DDO (D-aspartate oxidase) in Equus caballus

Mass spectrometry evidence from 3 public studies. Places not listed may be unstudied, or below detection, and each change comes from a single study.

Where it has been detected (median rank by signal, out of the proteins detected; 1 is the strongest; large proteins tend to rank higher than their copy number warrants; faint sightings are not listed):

left ventricle — no. 1100 of 3600 (2 studies, 580 to 1600)
left atrium — no. 1100 of 3100 (3 studies, 1000 to 1900)
right ventricle — no. 1600 of 4600 (1 study)
right atrium — no. 1600 of 3900 (2 studies, 980 to 2200)